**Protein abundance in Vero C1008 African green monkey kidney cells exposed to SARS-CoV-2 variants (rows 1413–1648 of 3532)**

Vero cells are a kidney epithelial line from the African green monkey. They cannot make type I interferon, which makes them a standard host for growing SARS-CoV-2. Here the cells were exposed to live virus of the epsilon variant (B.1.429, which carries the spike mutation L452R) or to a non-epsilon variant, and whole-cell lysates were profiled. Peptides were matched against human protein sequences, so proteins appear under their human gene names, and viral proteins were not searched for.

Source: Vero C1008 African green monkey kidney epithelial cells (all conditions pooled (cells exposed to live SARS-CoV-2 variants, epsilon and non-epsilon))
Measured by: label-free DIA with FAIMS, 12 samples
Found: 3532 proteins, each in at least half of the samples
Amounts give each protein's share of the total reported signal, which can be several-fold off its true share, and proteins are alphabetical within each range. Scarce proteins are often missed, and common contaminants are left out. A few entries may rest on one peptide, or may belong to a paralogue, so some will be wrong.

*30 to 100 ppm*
Gene name,Protein id,Protein name
ABCC4,O15439,ATP-binding cassette sub-family C member 4
ACADSB,P45954,"Short/branched chain specific acyl-CoA dehydrogenase, mitochondrial"
ADAM10,O14672,Disintegrin and metalloproteinase domain-containing protein 10
ADAR,P55265,Double-stranded RNA-specific adenosine deaminase
ADNP,Q9H2P0,Activity-dependent neuroprotector homeobox protein
AGL,P35573,Glycogen debranching enzyme
ANKFY1,Q9P2R3,Rabankyrin-5
APEH,P13798,Acylamino-acid-releasing enzyme
APPL1,Q9UKG1,DCC-interacting protein 13-alpha
ARFGAP3,Q9NP61,ADP-ribosylation factor GTPase-activating protein 3
ARHGAP29,Q52LW3,Rho GTPase-activating protein 29
ARPC2,O15144,Actin-related protein 2/3 complex subunit 2
ASRGL1,Q7L266,Isoaspartyl peptidase/L-asparaginase
ATP5MK,Q96IX5,"ATP synthase F(0) complex subunit k, mitochondrial"
ATP6AP1,Q15904,V-type proton ATPase subunit S1
ATP6V1H,Q9UI12,V-type proton ATPase subunit H
BANF1,O75531,Barrier-to-autointegration factor
BTF3L4,Q96K17,Transcription factor BTF3 homolog 4
BUB3,O43684,Mitotic checkpoint protein BUB3
BZW1,Q7L1Q6,eIF5-mimic protein 2
BZW2,Q9Y6E2,eIF5-mimic protein 1
CAT,P04040,Catalase
CBX8,Q9HC52,Chromobox protein homolog 8
CDHR2,Q9BYE9,Cadherin-related family member 2
CDK7,P50613,Cyclin-dependent kinase 7
CHD3/CHD4,Q12873,Chromodomain-helicase-DNA-binding protein 3
CLIP1,P30622,CAP-Gly domain-containing linker protein 1
CLUH,O75153,Clustered mitochondria protein homolog
CNOT3,O75175,CCR4-NOT transcription complex subunit 3
COPZ1,P61923,Coatomer subunit zeta-1
CPD,O75976,Carboxypeptidase D
CPSF7,Q8N684,Cleavage and polyadenylation specificity factor subunit 7
CRIP1,P50238,Cysteine-rich protein 1
CRYBG1,Q9Y4K1,Beta/gamma crystallin domain-containing protein 1
CTH,P32929,Cystathionine gamma-lyase
CUL5,Q93034,Cullin-5
CYCS,P99999,Cytochrome c
CZIB,Q9NWV4,CXXC motif containing zinc binding protein
DCTN4,Q9UJW0,Dynactin subunit 4
DDAH1,O94760,"N(G),N(G)-dimethylarginine dimethylaminohydrolase 1"
DDX19A/DDX19B,Q9NUU7,ATP-dependent RNA helicase DDX19A
DDX24,Q9GZR7,ATP-dependent RNA helicase DDX24
DDX54,Q8TDD1,ATP-dependent RNA helicase DDX54
DHFR,P00374,Dihydrofolate reductase
DHX30,Q7L2E3,ATP-dependent RNA helicase DHX30
DLG1,Q12959,Disks large homolog 1
DNPEP,Q9ULA0,Aspartyl aminopeptidase
DPCD,Q9BVM2,Protein DPCD
DPYSL4,O14531,Dihydropyrimidinase-related protein 4
DPYSL5,Q9BPU6,Dihydropyrimidinase-related protein 5
ECHDC1,Q9NTX5,Ethylmalonyl-CoA decarboxylase
EDF1,O60869,Endothelial differentiation-related factor 1
EIF2B3,Q9NR50,Translation initiation factor eIF2B subunit gamma
EIF2B4,Q9UI10,Translation initiation factor eIF2B subunit delta
EIF3H,O15372,Eukaryotic translation initiation factor 3 subunit H
EMD,P50402,Emerin
EML1,O00423,Echinoderm microtubule-associated protein-like 1
EPB41L2,O43491,Band 4.1-like protein 2
EPS15,P42566,Epidermal growth factor receptor substrate 15
ERCC2,P18074,General transcription and DNA repair factor IIH helicase subunit XPD
ERH,P84090,Enhancer of rudimentary homolog
EWSR1,Q01844,RNA-binding protein EWS
EXOSC10,Q01780,Exosome complex component 10
EXOSC6,Q5RKV6,Exosome complex component MTR3
FAM107B,Q9H098,Protein FAM107B
FAM98A,Q8NCA5,Protein FAM98A
FKBP3,Q00688,Peptidyl-prolyl cis-trans isomerase FKBP3
FKBP5,Q13451,Peptidyl-prolyl cis-trans isomerase FKBP5
FKBP9,O95302,Peptidyl-prolyl cis-trans isomerase FKBP9
FTSJ3,Q8IY81,pre-rRNA 2'-O-ribose RNA methyltransferase FTSJ3
GALK2,Q01415,N-acetylgalactosamine kinase
GIGYF2,Q6Y7W6,GRB10-interacting GYF protein 2
GLG1,Q92896,Golgi apparatus protein 1
GOLT1B,Q9Y3E0,Vesicle transport protein GOT1B
GORASP2,Q9H8Y8,Golgi reassembly-stacking protein 2
GRIPAP1,Q4V328,GRIP1-associated protein 1
GTF2E1,P29083,General transcription factor IIE subunit 1
GTPBP10,A4D1E9,GTP-binding protein 10
GUSB,P08236,Beta-glucuronidase
HEBP2,Q9Y5Z4,Heme-binding protein 2
HEXA,P06865,Beta-hexosaminidase subunit alpha
HEXB,P07686,Beta-hexosaminidase subunit beta
HK2,P52789,Hexokinase-2
HMGB1,P09429,High mobility group protein B1
HSD17B7,P56937,3-keto-steroid reductase/17-beta-hydroxysteroid dehydrogenase 7
HSPBP1,Q9NZL4,Hsp70-binding protein 1
HUWE1,Q7Z6Z7,E3 ubiquitin-protein ligase HUWE1
IAH1,Q2TAA2,Isoamyl acetate-hydrolyzing esterase 1 homolog
ILK,Q13418,Scaffold protein ILK
INTS11,Q5TA45,Integrator complex subunit 11
ISOC1,Q96CN7,Isochorismatase domain-containing protein 1
KIDINS220,Q9ULH0,Kinase D-interacting substrate of 220 kDa
LAMTOR3,Q9UHA4,Ragulator complex protein LAMTOR3
LIG3,P49916,DNA ligase 3
LYAR,Q9NX58,Cell growth-regulating nucleolar protein
MAP4K4,O95819,Mitogen-activated protein kinase kinase kinase kinase 4
MARS1,P56192,"Methionine--tRNA ligase, cytoplasmic"
MAVS,Q7Z434,Mitochondrial antiviral-signaling protein
MGLL,Q99685,Monoglyceride lipase
MICU2,Q8IYU8,"Calcium uptake protein 2, mitochondrial"
MINPP1,Q9UNW1,Multiple inositol polyphosphate phosphatase 1
MOB4,Q9Y3A3,MOB-like protein phocein
MPI,P34949,Mannose-6-phosphate isomerase
MRPL14,Q6P1L8,Large ribosomal subunit protein uL14m
MRPL20,Q9BYC9,Large ribosomal subunit protein bL20m
MRPL24,Q96A35,Large ribosomal subunit protein uL24m
MRPS25,P82663,Small ribosomal subunit protein mS25
MRPS34,P82930,Small ribosomal subunit protein mS34
MRPS35,P82673,Small ribosomal subunit protein mS35
MTOR,P42345,Serine/threonine-protein kinase mTOR
MYH14,Q7Z406,Myosin-14
MYO1B,O43795,Unconventional myosin-Ib
MYO5B,Q9ULV0,Unconventional myosin-Vb
NAE1,Q13564,NEDD8-activating enzyme E1 regulatory subunit
NCBP1,Q09161,Nuclear cap-binding protein subunit 1
NDRG1,Q92597,Protein NDRG1
NHERF1,O14745,Na(+)/H(+) exchange regulatory cofactor NHE-RF1
NIBAN2,Q96TA1,Protein Niban 2
NME1/NME2,P15531,Nucleoside diphosphate kinase A
NOL11,Q9H8H0,Nucleolar protein 11
NOLC1,Q14978,Nucleolar and coiled-body phosphoprotein 1
NPC2,P61916,NPC intracellular cholesterol transporter 2
NUFIP2,Q7Z417,FMR1-interacting protein NUFIP2
NUP205,Q92621,Nuclear pore complex protein Nup205
NUP98,P52948,Nuclear pore complex protein Nup98-Nup96
OPA1,O60313,"Dynamin-like GTPase OPA1, mitochondrial"
OSBPL9,Q96SU4,Oxysterol-binding protein-related protein 9
OTUD4,Q01804,OTU domain-containing protein 4
OXSR1,O95747,Serine/threonine-protein kinase OSR1
PACS1,Q6VY07,Phosphofurin acidic cluster sorting protein 1
PAFAH1B1,P43034,Platelet-activating factor acetylhydrolase IB subunit beta
PAK2,Q13177,Serine/threonine-protein kinase PAK 2
PAPSS1,O43252,Bifunctional 3'-phosphoadenosine 5'-phosphosulfate synthase 1
PDS5A,Q29RF7,Sister chromatid cohesion protein PDS5 homolog A
PFDN1,O60925,Prefoldin subunit 1
PFDN2,Q9UHV9,Prefoldin subunit 2
PFDN4,Q9NQP4,Prefoldin subunit 4
PFKL,P17858,"ATP-dependent 6-phosphofructokinase, liver type"
PFN2,P35080,Profilin-2
PIK3C3,Q8NEB9,Phosphatidylinositol 3-kinase catalytic subunit type 3
PITPNB,P48739,Phosphatidylinositol transfer protein beta isoform
PLCD1,P51178,"1-phosphatidylinositol 4,5-bisphosphate phosphodiesterase delta-1"
PLOD1,Q02809,"Procollagen-lysine,2-oxoglutarate 5-dioxygenase 1"
PLRG1,O43660,Pleiotropic regulator 1
PLXNB2,O15031,Plexin-B2
PMPCA,Q10713,Mitochondrial-processing peptidase subunit alpha
PMPCB,O75439,Mitochondrial-processing peptidase subunit beta
PNN,Q9H307,Pinin
POLD2,P49005,DNA polymerase delta subunit 2
PRKCSH,P14314,Glucosidase 2 subunit beta
PRP4K,Q13523,Serine/threonine-protein kinase PRP4 homolog
PRXL2A,Q9BRX8,Peroxiredoxin-like 2A
PTER,Q96BW5,N-acetyltaurine hydrolase
PTGFRN,Q9P2B2,Prostaglandin F2 receptor negative regulator
PURA,Q00577,Transcriptional activator protein Pur-alpha
RAB19,A4D1S5,Ras-related protein Rab-19
RAB21,Q9UL25,Ras-related protein Rab-21
RAB3GAP1,Q15042,Rab3 GTPase-activating protein catalytic subunit
RAB5C,P51148,Ras-related protein Rab-5C
RAB6A,P20340,Ras-related protein Rab-6A
RAD21,O60216,Double-strand-break repair protein rad21 homolog
RAP1A,P62834,Ras-related protein Rap-1A
RBBP7,Q16576,Histone-binding protein RBBP7
RBM42,Q9BTD8,RNA-binding protein 42
RBX1,P62877,E3 ubiquitin-protein ligase RBX1
RCOR1,Q9UKL0,REST corepressor 1
RHOA,P61586,Transforming protein RhoA
RNPS1,Q15287,RNA-binding protein with serine-rich domain 1
RPL38,P63173,Large ribosomal subunit protein eL38
RPL8,P62917,Large ribosomal subunit protein uL2
S100A6,P06703,Protein S100-A6
SART1,O43290,U4/U6.U5 tri-snRNP-associated protein 1
SART3,Q15020,"Spliceosome associated factor 3, U4/U6 recycling protein"
SCARB2,Q14108,Lysosome membrane protein 2
SCLY,Q96I15,Selenocysteine lyase
SDCBP,O00560,Syntenin-1
SEC13,P55735,Protein SEC13 homolog
SELENOI,Q9C0D9,Ethanolaminephosphotransferase 1
SELENOO,Q9BVL4,"Protein adenylyltransferase SelO, mitochondrial"
SGSH,P51688,N-sulphoglucosamine sulphohydrolase
SH3GLB2,Q9NR46,Endophilin-B2
SH3PXD2B,A1X283,SH3 and PX domain-containing protein 2B
SLC25A22,Q9H936,Mitochondrial glutamate carrier 1
SLC2A1,P11166,"Solute carrier family 2, facilitated glucose transporter member 1"
SLC30A1,Q9Y6M5,Proton-coupled zinc antiporter SLC30A1
SLC4A1AP,Q9BWU0,Kanadaptin
SLC4A7,Q9Y6M7,Sodium bicarbonate cotransporter 3
SMC1A,Q14683,Structural maintenance of chromosomes protein 1A
SNTB2,Q13425,Beta-2-syntrophin
SNX5,Q9Y5X3,Sorting nexin-5
SON,P18583,Protein SON
SORBS3,O60504,Vinexin
SPCS3,P61009,Signal peptidase complex subunit 3
SRBD1,Q8N5C6,S1 RNA-binding domain-containing protein 1
SRP68,Q9UHB9,Signal recognition particle subunit SRP68
SRSF5,Q13243,Serine/arginine-rich splicing factor 5
SRSF6,Q13247,Serine/arginine-rich splicing factor 6
SSBP1,Q04837,"Single-stranded DNA-binding protein, mitochondrial"
STAMBP,O95630,STAM-binding protein
STXBP2,Q15833,Syntaxin-binding protein 2
SUPT6H,Q7KZ85,Transcription elongation factor SPT6
SURF1,Q15526,Surfeit locus protein 1
TACC2,O95359,Transforming acidic coiled-coil-containing protein 2
TARDBP,Q13148,TAR DNA-binding protein 43
TBL1X/TBL1XR1,O60907,F-box-like/WD repeat-containing protein TBL1X
THBS1,P07996,Thrombospondin-1
THUMPD1,Q9NXG2,THUMP domain-containing protein 1
TMED10,P49755,Transmembrane emp24 domain-containing protein 10
TMED9,Q9BVK6,Transmembrane emp24 domain-containing protein 9
TMEM115,Q12893,Transmembrane protein 115
TMEM167A,Q8TBQ9,Protein kish-A
TNS3,Q68CZ2,Tensin-3
TPD52L2,O43399,Tumor protein D54
TPM1,P09493,Tropomyosin alpha-1 chain
TRAPPC4,Q9Y296,Trafficking protein particle complex subunit 4
TUBG1/TUBG2,P23258,Tubulin gamma-1 chain
TUBGCP4,Q9UGJ1,Gamma-tubulin complex component 4
TWF1,Q12792,Twinfilin-1
U2AF1,Q01081,Splicing factor U2AF 35 kDa subunit
U2SURP,O15042,U2 snRNP-associated SURP motif-containing protein
UBAP1,Q9NZ09,Ubiquitin-associated protein 1
UBE2H,P62256,Ubiquitin-conjugating enzyme E2 H
UBR5,O95071,E3 ubiquitin-protein ligase UBR5
UPP1,Q16831,Uridine phosphorylase 1
UQCRB,P14927,Cytochrome b-c1 complex subunit 7
VPS35L,Q7Z3J2,VPS35 endosomal protein-sorting factor-like
VPS4A,Q9UN37,Vacuolar protein sorting-associated protein 4A
VPS4B,O75351,Vacuolar protein sorting-associated protein 4B
WASH3P/WASH2P,C4AMC7,Putative WAS protein family homolog 3
WDFY1,Q8IWB7,WD repeat and FYVE domain-containing protein 1
XRCC1,P18887,DNA repair protein XRCC1
YBX3/YBX1,P16989,Y-box-binding protein 3
YLPM1,P49750,YLP motif-containing protein 1
YWHAB,P31946,14-3-3 protein beta/alpha
ZC3H14,Q6PJT7,Zinc finger CCCH domain-containing protein 14
ZC3HAV1L,Q96H79,Zinc finger CCCH-type antiviral protein 1-like